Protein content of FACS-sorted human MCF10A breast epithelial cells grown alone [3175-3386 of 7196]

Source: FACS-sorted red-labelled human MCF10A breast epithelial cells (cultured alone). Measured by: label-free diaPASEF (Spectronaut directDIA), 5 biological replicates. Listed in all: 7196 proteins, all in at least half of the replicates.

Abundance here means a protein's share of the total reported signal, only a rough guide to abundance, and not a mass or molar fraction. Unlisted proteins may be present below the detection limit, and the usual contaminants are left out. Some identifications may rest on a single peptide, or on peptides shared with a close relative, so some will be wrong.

EI24 (Etoposide-induced protein 2.4 homolog): 37 ppm; TRIR (Telomerase RNA component interacting RNase): 37 ppm; INTS7 (Integrator complex subunit 7): 37 ppm; EVPL (Envoplakin): 37 ppm; FBXL18 (F-box/LRR-repeat protein 18): 37 ppm; DHPS (Deoxyhypusine synthase): 37 ppm; LHPP (Phospholysine phosphohistidine inorganic pyrophosphate phosphatase): 37 ppm, detected in 4 of 5; DDX51 (ATP-dependent RNA helicase DDX51): 37 ppm; KRAS (GTPase KRas): 37 ppm.
ABCC4 (ATP-binding cassette sub-family C member 4): 37 ppm; YTHDF3 (YTH domain-containing family protein 3): 37 ppm; RILPL1 (RILP-like protein 1): 37 ppm; WDR44 (WD repeat-containing protein 44): 37 ppm; RRP8 (Ribosomal RNA-processing protein 8): 36 ppm; ZC3H13 (Zinc finger CCCH domain-containing protein 13): 36 ppm; ISCA1 (Iron-sulfur cluster assembly 1 homolog, mitochondrial): 36 ppm; TMEM106B (Transmembrane protein 106B): 36 ppm; NT5C3A (Cytosolic 5'-nucleotidase 3A): 36 ppm.
ARL8A (ADP-ribosylation factor-like protein 8A): 36 ppm; BABAM1 (BRISC and BRCA1-A complex member 1): 36 ppm; WDR4 (tRNA (guanine-N(7)-)-methyltransferase non-catalytic subunit WDR4): 36 ppm; CASK (Peripheral plasma membrane protein CASK): 36 ppm; CNPY2 (Protein canopy homolog 2): 36 ppm; RPA3 (Replication protein A 14 kDa subunit): 36 ppm; PHLDA2 (Pleckstrin homology-like domain family A member 2): 36 ppm; DPF2 (Zinc finger protein ubi-d4): 36 ppm; SH3PXD2A (SH3 and PX domain-containing protein 2A): 36 ppm.
NXN (Nucleoredoxin): 36 ppm; PANK4 (4'-phosphopantetheine phosphatase): 36 ppm; TP53RK (EKC/KEOPS complex subunit TP53RK): 36 ppm; ELOA (Elongin-A): 36 ppm; COG7 (Conserved oligomeric Golgi complex subunit 7): 36 ppm; NEPRO (Nucleolus and neural progenitor protein): 36 ppm; SUDS3 (Sin3 histone deacetylase corepressor complex component SDS3): 36 ppm; C11orf68 (UPF0696 protein C11orf68): 36 ppm; WASF2 (Actin-binding protein WASF2): 36 ppm.
TBC1D4 (TBC1 domain family member 4): 36 ppm; MORF4L1 (Mortality factor 4-like protein 1): 36 ppm; COX7B (Cytochrome c oxidase subunit 7B, mitochondrial): 36 ppm; LRP1 (Prolow-density lipoprotein receptor-related protein 1): 36 ppm; BAZ1B (Tyrosine-protein kinase BAZ1B): 36 ppm; CNOT3 (CCR4-NOT transcription complex subunit 3): 36 ppm; CWF19L1 (CWF19-like protein 1): 36 ppm; RCOR1 (REST corepressor 1): 36 ppm; GOLGA3 (Golgin subfamily A member 3): 36 ppm.
CNOT10 (CCR4-NOT transcription complex subunit 10): 36 ppm; BICD2 (Protein bicaudal D homolog 2): 36 ppm; REEP4 (Receptor expression-enhancing protein 4): 36 ppm; ORC5 (Origin recognition complex subunit 5): 36 ppm; TSPAN4 (Tetraspanin-4): 36 ppm; RFT1 (Man(5)GlcNAc(2)-PP-dolichol translocation protein RFT1): 36 ppm; LARP1B (La-related protein 1B): 36 ppm; OGG1 (N-glycosylase/DNA lyase): 36 ppm; POLR2K (DNA-directed RNA polymerases I, II, and III subunit RPABC4): 36 ppm.
S100A14 (Protein S100-A14): 36 ppm; ITM2B (Integral membrane protein 2B): 36 ppm; FNDC3A (Fibronectin type-III domain-containing protein 3A): 36 ppm; FAM136A (Protein FAM136A): 36 ppm; OTUD6B (Deubiquitinase OTUD6B): 36 ppm; LZTFL1 (Leucine zipper transcription factor-like protein 1): 36 ppm; RSL24D1 (Probable ribosome biogenesis protein RLP24): 36 ppm; GNAI1 (Guanine nucleotide-binding protein G(i) subunit alpha-1): 36 ppm; POLG (DNA polymerase subunit gamma-1): 36 ppm.
NRM (Nurim): 36 ppm; RNF2 (E3 ubiquitin-protein ligase RING2): 35 ppm; DNMT1 (DNA (cytosine-5)-methyltransferase 1): 35 ppm; TRMT1L (tRNA (guanine(27)-N(2))-dimethyltransferase): 35 ppm; MFF (Mitochondrial fission factor): 35 ppm; SLC30A7 (Zinc transporter 7): 35 ppm; CBFB (Core-binding factor subunit beta): 35 ppm; MEAF6 (Chromatin modification-related protein MEAF6): 35 ppm; RNF20 (E3 ubiquitin-protein ligase BRE1A): 35 ppm.
RAB7B (Ras-related protein Rab-7b): 35 ppm; PSAP (Prosaposin): 35 ppm; STAM (Signal transducing adapter molecule 1): 35 ppm; GPAT4 (Glycerol-3-phosphate acyltransferase 4): 35 ppm; EIF4G3 (Eukaryotic translation initiation factor 4 gamma 3): 35 ppm; TBP (TATA-box-binding protein): 35 ppm; CGGBP1 (CGG triplet repeat-binding protein 1): 35 ppm; PLXNA2 (Plexin-A2): 35 ppm; KRI1 (Protein KRI1 homolog): 35 ppm.
RBM7 (RNA-binding protein 7): 35 ppm; NUB1 (NEDD8 ultimate buster 1): 35 ppm; NOSIP (Nitric oxide synthase-interacting protein): 35 ppm; EML3 (Echinoderm microtubule-associated protein-like 3): 35 ppm; RAP1A (Ras-related protein Rap-1A): 35 ppm; LAMTOR1 (Ragulator complex protein LAMTOR1): 35 ppm; NUP62 (Nuclear pore glycoprotein p62): 35 ppm; HEXIM1 (Protein HEXIM1): 35 ppm; GRPEL2 (GrpE protein homolog 2, mitochondrial): 35 ppm.
FKBP1A (Peptidyl-prolyl cis-trans isomerase FKBP1A): 35 ppm; ABCF3 (ATP-binding cassette sub-family F member 3): 35 ppm; PTPN2 (Tyrosine-protein phosphatase non-receptor type 2): 35 ppm; ZMIZ2 (Zinc finger MIZ domain-containing protein 2): 35 ppm; SAP30 (Histone deacetylase complex subunit SAP30): 35 ppm; CLYBL (Citramalyl-CoA lyase, mitochondrial): 35 ppm; GFM2 (Ribosome-releasing factor 2, mitochondrial): 35 ppm; CA2 (Carbonic anhydrase 2): 35 ppm; NOL7 (U3 small nucleolar RNA-associated protein NOL7): 35 ppm.
POLG2 (DNA polymerase subunit gamma-2): 35 ppm; TEFM (Transcription elongation factor, mitochondrial): 35 ppm; MRPS11 (Small ribosomal subunit protein uS11m): 35 ppm; SCYL2 (SCY1-like protein 2): 35 ppm; CCDC12 (Coiled-coil domain-containing protein 12): 35 ppm; CPPED1 (Serine/threonine-protein phosphatase CPPED1): 35 ppm; REPS1 (RalBP1-associated Eps domain-containing protein 1): 35 ppm; RAI14 (Ankycorbin): 35 ppm; UBE2D2 (Ubiquitin-conjugating enzyme E2 D2): 35 ppm.
ARMT1 (Damage-control phosphatase ARMT1): 35 ppm; TP63 (Tumor protein 63): 35 ppm; ARFGAP1 (ADP-ribosylation factor GTPase-activating protein 1): 35 ppm; DDX20 (Probable ATP-dependent RNA helicase DDX20): 35 ppm; HSD17B8 ((3R)-3-hydroxyacyl-CoA dehydrogenase): 35 ppm; RBM5 (RNA-binding protein 5): 35 ppm; DVL1 (Segment polarity protein dishevelled homolog DVL-1): 35 ppm; MRPS30 (Large ribosomal subunit protein mL65): 35 ppm; DYNLT1 (Dynein light chain Tctex-type 1): 34 ppm.
PDCL3 (Phosducin-like protein 3): 34 ppm; PAXBP1 (PAX3- and PAX7-binding protein 1): 34 ppm; CCDC22 (Coiled-coil domain-containing protein 22): 34 ppm; RSRC2 (Arginine/serine-rich coiled-coil protein 2): 34 ppm; EXOC1 (Exocyst complex component 1): 34 ppm; DNAJC13 (DnaJ homolog subfamily C member 13): 34 ppm; GPKOW (G-patch domain and KOW motifs-containing protein): 34 ppm; DCUN1D1 (DCN1-like protein 1): 34 ppm; CDK8 (Cyclin-dependent kinase 8): 34 ppm.
SRGAP2 (SLIT-ROBO Rho GTPase-activating protein 2): 34 ppm; HS2ST1 (Heparan sulfate 2-O-sulfotransferase 1): 34 ppm; PDF (Peptide deformylase, mitochondrial): 34 ppm; GSK3B (Glycogen synthase kinase-3 beta): 34 ppm; ABT1 (Activator of basal transcription 1): 34 ppm; TMEM63A (Mechanosensitive cation channel TMEM63A): 34 ppm; ORMDL2/ORMDL1 (ORM1-like protein 2): 34 ppm; WASH3P/WASH2P (Putative WAS protein family homolog 3): 34 ppm; POLR2C (DNA-directed RNA polymerase II subunit RPB3): 34 ppm.
PEX14 (Peroxisomal membrane protein PEX14): 34 ppm; EPHA2 (Ephrin type-A receptor 2): 34 ppm; SRBD1 (S1 RNA-binding domain-containing protein 1): 34 ppm; ABHD16A (Phosphatidylserine lipase ABHD16A): 34 ppm; ZMYM4 (Zinc finger MYM-type protein 4): 34 ppm; TFIP11 (Tuftelin-interacting protein 11): 34 ppm; KEAP1 (Kelch-like ECH-associated protein 1): 34 ppm; TOX4 (TOX high mobility group box family member 4): 34 ppm; PRRC2A (Protein PRRC2A): 34 ppm.
FAM98A (Protein FAM98A): 34 ppm; OXSM (3-oxoacyl-[acyl-carrier-protein] synthase, mitochondrial): 34 ppm; CDC42EP4 (Cdc42 effector protein 4): 34 ppm; OSGEP (tRNA N6-adenosine threonylcarbamoyltransferase): 34 ppm; TEX30 (Testis-expressed protein 30): 34 ppm; H1-3 (Histone H1.3): 34 ppm; DERL2 (Derlin-2): 34 ppm; JTB (Protein JTB): 34 ppm; NMNAT1 (Nicotinamide/nicotinic acid mononucleotide adenylyltransferase 1): 34 ppm.
HLA-H (Putative HLA class I histocompatibility antigen, alpha chain H): 34 ppm; PBK (Lymphokine-activated killer T-cell-originated protein kinase): 34 ppm; HIP1R (Huntingtin-interacting protein 1-related protein): 34 ppm; TRABD (TraB domain-containing protein): 34 ppm; SLC33A1 (Acetyl-coenzyme A transporter 1): 34 ppm; HSD17B11 (Estradiol 17-beta-dehydrogenase 11): 34 ppm; AHCYL1 (S-adenosylhomocysteine hydrolase-like protein 1): 34 ppm; SH3BP1 (SH3 domain-binding protein 1): 34 ppm; ZW10 (Centromere/kinetochore protein zw10 homolog): 34 ppm.
TTC4 (Tetratricopeptide repeat protein 4): 34 ppm; GTF2H2/GTF2H2C (General transcription factor IIH subunit 2): 34 ppm; GIT1 (ARF GTPase-activating protein GIT1): 34 ppm; YIF1B (Protein YIF1B): 34 ppm; UBE2G2 (Ubiquitin-conjugating enzyme E2 G2): 33 ppm; BPHL (Serine hydrolase BPHL): 33 ppm; SCAMP2 (Secretory carrier-associated membrane protein 2): 33 ppm; PTPRE (Receptor-type tyrosine-protein phosphatase epsilon): 33 ppm; KNOP1 (Lysine-rich nucleolar protein 1): 33 ppm.
MED18 (Mediator of RNA polymerase II transcription subunit 18): 33 ppm; PARP4 (Protein mono-ADP-ribosyltransferase PARP4): 33 ppm; IVNS1ABP (Influenza virus NS1A-binding protein): 33 ppm; CHCHD6 (MICOS complex subunit MIC25): 33 ppm; TNIP1 (TNFAIP3-interacting protein 1): 33 ppm; ATG12 (Ubiquitin-like protein ATG12): 33 ppm; CARMIL1 (F-actin-uncapping protein LRRC16A): 33 ppm; ANK3 (Ankyrin-3): 33 ppm; PTGR3 (Prostaglandin reductase 3): 33 ppm.
KTI12 (Protein KTI12 homolog): 33 ppm; ATPAF1 (ATP synthase mitochondrial F1 complex assembly factor 1): 33 ppm; NUDT9 (ADP-ribose pyrophosphatase, mitochondrial): 33 ppm; RUSF1 (RUS family member 1): 33 ppm; NRF1 (Nuclear respiratory factor 1): 33 ppm; EHHADH (Peroxisomal bifunctional enzyme): 33 ppm; ENY2 (Transcription and mRNA export factor ENY2): 33 ppm; NDUFB8 (NADH dehydrogenase [ubiquinone] 1 beta subcomplex subunit 8, mitochondrial): 33 ppm; C9orf78 (Splicing factor C9orf78): 33 ppm.
TRIM16 (Tripartite motif-containing protein 16): 33 ppm; BIRC6 (Dual E2 ubiquitin-conjugating enzyme/E3 ubiquitin-protein ligase BIRC6): 33 ppm; DUS3L (tRNA-dihydrouridine(47) synthase [NAD(P)(+)]-like): 33 ppm; RAB33B (Ras-related protein Rab-33B): 33 ppm; SUPT6H (Transcription elongation factor SPT6): 33 ppm; BCL7A (B-cell CLL/lymphoma 7 protein family member A): 33 ppm; FRYL (Protein furry homolog-like): 33 ppm; ZC3HC1 (Zinc finger C3HC-type protein 1): 33 ppm; OTUD7A (OTU domain-containing protein 7A): 33 ppm, detected in 4 of 5.
RALGAPB (Ral GTPase-activating protein subunit beta): 33 ppm; UBXN6 (UBX domain-containing protein 6): 33 ppm; MT-ND2 (NADH-ubiquinone oxidoreductase chain 2): 33 ppm, detected in 4 of 5; METTL17 (Ribosome assembly protein METTL17, mitochondrial): 33 ppm; PCID2 (PCI domain-containing protein 2): 33 ppm; CDS2 (Phosphatidate cytidylyltransferase 2): 33 ppm; C17orf75 (Protein Njmu-R1): 33 ppm; MRPL35 (Large ribosomal subunit protein bL35m): 33 ppm; PIP5K1A (Phosphatidylinositol 4-phosphate 5-kinase type-1 alpha): 33 ppm.
VIRMA (Protein virilizer homolog): 33 ppm; GATAD2A (Transcriptional repressor p66-alpha): 33 ppm; GDI1 (Rab GDP dissociation inhibitor alpha): 33 ppm; FAM91A1 (Protein FAM91A1): 33 ppm; SUB1 (Activated RNA polymerase II transcriptional coactivator p15): 33 ppm.